# PC O-41:3

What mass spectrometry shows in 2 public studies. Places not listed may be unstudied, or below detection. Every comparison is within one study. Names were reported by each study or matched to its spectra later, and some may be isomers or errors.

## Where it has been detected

skeletal muscle (Mus musculus); 1 study
liver (Mus musculus); 1 study
brain (Mus musculus); 1 study